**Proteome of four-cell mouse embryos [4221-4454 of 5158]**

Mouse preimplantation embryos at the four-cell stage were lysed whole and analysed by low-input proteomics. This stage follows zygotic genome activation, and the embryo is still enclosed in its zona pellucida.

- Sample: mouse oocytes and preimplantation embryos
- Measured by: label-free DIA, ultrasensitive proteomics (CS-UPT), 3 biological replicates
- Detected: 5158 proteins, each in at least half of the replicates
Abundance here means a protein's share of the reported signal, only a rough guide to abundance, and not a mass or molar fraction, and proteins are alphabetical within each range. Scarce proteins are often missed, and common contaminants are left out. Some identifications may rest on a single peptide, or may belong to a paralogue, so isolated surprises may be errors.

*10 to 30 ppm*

| symbol | name |
| --- | --- |
| Acd | Adrenocortical dysplasia protein |
| Actr1b | Beta-centractin |
| Als2 | Alsin |
| Anxa4 | Annexin A4 |
| Arhgap21 | Rho GTPase-activating protein 21 |
| Arl14ep | ARL14 effector protein |
| Ascc3 | Activating signal cointegrator 1 complex subunit 3 |
| Atg13 | Autophagy-related protein 13 |
| Aurkb | Aurora kinase B |
| Basp1 | Brain acid soluble protein 1 |
| Bmi1 | Polycomb complex protein BMI-1 |
| Bysl | Bystin |
| Capn5 | Calpain-5 |
| Ccdc22 | Coiled-coil domain-containing protein 22 |
| Cd63 | CD63 antigen |
| Cd9 | CD9 antigen |
| Cep41 | Centrosomal protein of 41 kDa |
| Chaf1b | Chromatin assembly factor 1 subunit B |
| Chtf18 | Chromosome transmission fidelity protein 18 homolog |
| Chtop | Chromatin target of PRMT1 protein |
| Cpped1 | Serine/threonine-protein phosphatase CPPED1 |
| Crebbp | Histone lysine acetyltransferase CREBBP |
| Csnk1g1 | Casein kinase I isoform gamma-1 |
| Ctbp1 | C-terminal-binding protein 1 |
| Ctcf | Transcriptional repressor CTCF |
| Dcbld2 | Discoidin, CUB and LCCL domain-containing protein 2 |
| Dda1 | DET1- and DDB1-associated protein 1 |
| Dnajb9 | DnaJ homolog subfamily B member 9 |
| Dnajc15 | DnaJ homolog subfamily C member 15 |
| Dnm3 | Dynamin-3 |
| Dpf2 | Zinc finger protein ubi-d4 |
| Drap1 | Dr1-associated corepressor |
| Dtd1 | D-aminoacyl-tRNA deacylase 1 |
| Dusp14 | Dual specificity protein phosphatase 14 |
| Dynlt1 | Dynein light chain Tctex-type 1 |
| Elmo2 | Engulfment and cell motility protein 2 |
| Elp3 | Elongator complex protein 3 |
| Emc1 | ER membrane protein complex subunit 1 |
| Emc7 | Endoplasmic reticulum membrane protein complex subunit 7 |
| Ercc6 | DNA excision repair protein ERCC-6 |
| Ergic1 | Endoplasmic reticulum-Golgi intermediate compartment protein 1 |
| Esco2 | N-acetyltransferase ESCO2 |
| F8a1 | 40-kDa huntingtin-associated protein |
| Fbxl19 | F-box/LRR-repeat protein 19 |
| Fbxo9 | F-box only protein 9 |
| Flcn | Folliculin |
| Fmo3 | Flavin-containing monooxygenase 3 |
| Fsd1l | FSD1-like protein |
| Ggta1 | N-acetyllactosaminide alpha-1,3-galactosyltransferase |
| Ghdc | GH3 domain-containing protein |
| Golga7 | Golgin subfamily A member 7 |
| Gpkow | G-patch domain and KOW motifs-containing protein |
| Gtf2h4 | General transcription factor IIH subunit 4 |
| Gtf2i | General transcription factor II-I |
| Hacd2 | Very-long-chain (3R)-3-hydroxyacyl-CoA dehydratase 2 |
| Hmbs | Porphobilinogen deaminase |
| Hykk | Hydroxylysine kinase |
| Idi1 | Isopentenyl-diphosphate Delta-isomerase 1 |
| Ints1 | Integrator complex subunit 1 |
| Jak1 | Tyrosine-protein kinase JAK1 |
| Kdm1a | Lysine-specific histone demethylase 1A |
| Kdm5c | Lysine-specific demethylase 5C |
| Larp7 | La-related protein 7 |
| M6pr | Cation-dependent mannose-6-phosphate receptor |
| Madd | MAP kinase-activating death domain protein |
| Maoa | Amine oxidase [flavin-containing] A |
| Mapre3 | Microtubule-associated protein RP/EB family member 3 |
| Mcoln1 | Mucolipin-1 |
| Mcrs1 | Microspherule protein 1 |
| Mcur1 | Mitochondrial calcium uniporter regulator 1 |
| Memo1 | Protein MEMO1 |
| Mfap2 | Microfibrillar-associated protein 2 |
| Mllt10 | Protein AF-10 |
| Mov10 | Putative helicase MOV-10 |
| Mrpl14 | Large ribosomal subunit protein uL14m |
| Mrpl2 | Large ribosomal subunit protein uL2m |
| Mrpl53 | Large ribosomal subunit protein mL53 |
| Mrpl57 | Large ribosomal subunit protein mL63 |
| Mrps24 | Small ribosomal subunit protein uS3m |
| Mrps27 | Small ribosomal subunit protein mS27 |
| Mvb12b | Multivesicular body subunit 12B |
| Myo19 | Unconventional myosin-XIX |
| Ndel1 | Nuclear distribution protein nudE-like 1 |
| Ndufa1 | NADH dehydrogenase [ubiquinone] 1 alpha subcomplex subunit 1 |
| Nelfe | Negative elongation factor E |
| Nhp2 | H/ACA ribonucleoprotein complex subunit 2 |
| Nip7 | 60S ribosome subunit biogenesis protein NIP7 homolog |
| Nop16 | Nucleolar protein 16 |
| Npm3 | Nucleoplasmin-3 |
| Nr2c2ap | Nuclear receptor 2C2-associated protein |
| Nt5dc1 | 5'-nucleotidase domain-containing protein 1 |
| Nudt2 | Bis(5'-nucleosyl)-tetraphosphatase [asymmetrical] |
| Nup188 | Nucleoporin NUP188 |
| Otud4 | OTU domain-containing protein 4 |
| Pak1ip1 | p21-activated protein kinase-interacting protein 1 |
| Palld | Palladin |
| Pdcd11 | Protein RRP5 homolog |
| Pdlim2 | PDZ and LIM domain protein 2 |
| Pex12 | Peroxisome assembly protein 12 |
| Pfkfb1 | 6-phosphofructo-2-kinase/fructose-2,6-bisphosphatase 1 |
| Pigb | GPI alpha-1,2-mannosyltransferase 3 |
| Pigo | GPI ethanolamine phosphate transferase 3, catalytic subunit |
| Piwil2 | Piwi-like protein 2 |
| Plbd1 | Phospholipase B-like 1 |
| Plekha1 | Pleckstrin homology domain-containing family A member 1 |
| Plod2 | Procollagen-lysine,2-oxoglutarate 5-dioxygenase 2 |
| Pnkp | Bifunctional polynucleotide phosphatase/kinase |
| Pof1b | Protein POF1B |
| Polr1d | DNA-directed RNA polymerases I and III subunit RPAC2 |
| Polr1g | DNA-directed RNA polymerase I subunit RPA34 |
| Polrmt | DNA-directed RNA polymerase, mitochondrial |
| Ppfibp2 | Liprin-beta-2 |
| Prep | Prolyl endopeptidase |
| Prkdc | DNA-dependent protein kinase catalytic subunit |
| Prpf18 | Pre-mRNA-splicing factor 18 |
| Prpf38a | Pre-mRNA-splicing factor 38A |
| Psmg3 | Proteasome assembly chaperone 3 |
| Ptpn12 | Tyrosine-protein phosphatase non-receptor type 12 |
| Pum3 | Pumilio homolog 3 |
| Pusl1 | tRNA pseudouridine synthase-like 1 |
| Q8VE95 | UPF0598 protein C8orf82 homolog |
| Rab11fip5 | Rab11 family-interacting protein 5 |
| Ralb | Ras-related protein Ral-B |
| Rbm10 | RNA-binding protein 10 |
| Rbm45 | RNA-binding protein 45 |
| Rbm7 | RNA-binding protein 7 |
| Rexo4 | RNA exonuclease 4 |
| Rhoc | Rho-related GTP-binding protein RhoC |
| Rhog | Rho-related GTP-binding protein RhoG |
| Riok3 | Serine/threonine-protein kinase RIO3 |
| Rlim | E3 ubiquitin-protein ligase RLIM |
| Rnf40 | E3 ubiquitin-protein ligase BRE1B |
| Rpl7l1 | Large ribosomal subunit protein uL30-like 1 |
| Rprd1a | Regulation of nuclear pre-mRNA domain-containing protein 1A |
| Shc1 | SHC-transforming protein 1 |
| Slc16a10 | Monocarboxylate transporter 10 |
| Slc25a19 | Mitochondrial thiamine pyrophosphate carrier |
| Slc2a3 | Solute carrier family 2, facilitated glucose transporter member 3 |
| Smug1 | Single-strand selective monofunctional uracil DNA glycosylase |
| Snx2 | Sorting nexin-2 |
| Sqstm1 | Sequestosome-1 |
| Sri | Sorcin |
| Stard10 | START domain-containing protein 10 |
| Stn1 | CST complex subunit STN1 |
| Styk1 | Tyrosine-protein kinase STYK1 |
| Taf8 | Transcription initiation factor TFIID subunit 8 |
| Tars3 | Threonine--tRNA ligase 2, cytoplasmic |
| Tbce | Tubulin-specific chaperone E |
| Tbk1 | Serine/threonine-protein kinase TBK1 |
| Timm21 | Mitochondrial import inner membrane translocase subunit Tim21 |
| Tipin | TIMELESS-interacting protein |
| Tm9sf1 | Transmembrane 9 superfamily member 1 |
| Tmem231 | Transmembrane protein 231 |
| Trir | Telomerase RNA component interacting RNase |
| Trpc4ap | Short transient receptor potential channel 4-associated protein |
| Tsc1 | Hamartin |
| Tyw1 | S-adenosyl-L-methionine-dependent tRNA 4-demethylwyosine synthase TYW1 |
| Uba5 | Ubiquitin-like modifier-activating enzyme 5 |
| Ubr5 | E3 ubiquitin-protein ligase UBR5 |
| Wapl | Wings apart-like protein homolog |
| Wdr53 | WD repeat-containing protein 53 |
| Ythdc2 | 3'-5' RNA helicase YTHDC2 |
| Zc3hc1 | Zinc finger C3HC-type protein 1 |
| Znf593 | Zinc finger protein 593 |

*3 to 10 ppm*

| symbol | protein |
| --- | --- |
| Agap3 | Arf-GAP with GTPase, ANK repeat and PH domain-containing protein 3 |
| Aldh1a2 | Retinal dehydrogenase 2 |
| Bag3 | BAG family molecular chaperone regulator 3 |
| Camk4 | Calcium/calmodulin-dependent protein kinase type IV |
| Camlg | Guided entry of tail-anchored proteins factor CAMLG |
| Cbfb | Core-binding factor subunit beta |
| Cbx3 | Chromobox protein homolog 3 |
| Ckmt1 | Creatine kinase U-type, mitochondrial |
| Cnnm2 | Metal transporter CNNM2 |
| Cops9 | COP9 signalosome complex subunit 9 |
| Ctnna2 | Catenin alpha-2 |
| Cyp20a1 | Cytochrome P450 20A1 |
| Ddx28 | Probable ATP-dependent RNA helicase DDX28 |
| Dna2 | DNA replication ATP-dependent helicase/nuclease DNA2 |
| Echdc2 | Enoyl-CoA hydratase domain-containing protein 2, mitochondrial |
| Ehmt1 | Histone-lysine N-methyltransferase EHMT1 |
| Eif1ad | Probable RNA-binding protein EIF1AD |
| Eif4g3 | Eukaryotic translation initiation factor 4 gamma 3 |
| Emc3 | ER membrane protein complex subunit 3 |
| Fech | Ferrochelatase, mitochondrial |
| Fmnl2 | Formin-like protein 2 |
| Fndc3a | Fibronectin type-III domain-containing protein 3A |
| Foxo3 | Forkhead box protein O3 |
| Frmd8 | FERM domain-containing protein 8 |
| Gid8 | Glucose-induced degradation protein 8 homolog |
| Gnl3l | Guanine nucleotide-binding protein-like 3-like protein |
| Gprc5c | G-protein coupled receptor family C group 5 member C |
| Hnrnpll | Heterogeneous nuclear ribonucleoprotein L-like |
| Hnrnpul1 | Heterogeneous nuclear ribonucleoprotein U-like protein 1 |
| Kcnh3 | Voltage-gated inwardly rectifying potassium channel KCNH3 |
| Lrrn4 | Leucine-rich repeat neuronal protein 4 |
| Ltn1 | E3 ubiquitin-protein ligase listerin |
| Mrpl13 | Large ribosomal subunit protein uL13m |
| Mrpl50 | Large ribosomal subunit protein mL50 |
| N4bp1 | NEDD4-binding protein 1 |
| Ndufaf6 | NADH dehydrogenase (ubiquinone) complex I, assembly factor 6 |
| Nit1 | Deaminated glutathione amidase |
| Noc2l | Nucleolar complex protein 2 homolog |
| Nudt16 | U8 snoRNA-decapping enzyme |
| Nudt17 | m7GpppN-mRNA hydrolase NUDT17 |
| Pola1 | DNA polymerase alpha catalytic subunit |
| Ppp4c | Serine/threonine-protein phosphatase 4 catalytic subunit |
| Prp4k | Serine/threonine-protein kinase PRP4 homolog |
| Ptpra | Receptor-type tyrosine-protein phosphatase alpha |
| R3hdm2 | R3H domain-containing protein 2 |
| Rbsn | Rabenosyn-5 |
| Rcor1 | REST corepressor 1 |
| Resf1 | Retroelement silencing factor 1 |
| Rfx1 | MHC class II regulatory factor RFX1 |
| Scap | Sterol regulatory element-binding protein cleavage-activating protein |
| Scrn3 | Secernin-3 |
| Setd3 | Actin-histidine N-methyltransferase |
| Sfxn1 | Sideroflexin-1 |
| Snx5 | Sorting nexin-5 |
| Strbp | Spermatid perinuclear RNA-binding protein |
| Tex19.1 | Testis-expressed protein 19.1 |
| Thoc1 | THO complex subunit 1 |
| Tmx1 | Thioredoxin-related transmembrane protein 1 |
| Tomm22 | Mitochondrial import receptor subunit TOM22 homolog |
| Tppp3 | Tubulin polymerization-promoting protein family member 3 |
| Tubal3 | Tubulin alpha chain-like 3 |
| Ubqln2 | Ubiquilin-2 |
| Ubxn2b | UBX domain-containing protein 2B |
| Ung | Uracil-DNA glycosylase |
| Utp6 | U3 small nucleolar RNA-associated protein 6 homolog |
| Vps37c | Vacuolar protein sorting-associated protein 37C |
| Wdr3 | WD repeat-containing protein 3 |
| Wee2 | Wee1-like protein kinase 2 |
| Yju2 | Splicing factor YJU2 |
| Zyx | Zyxin |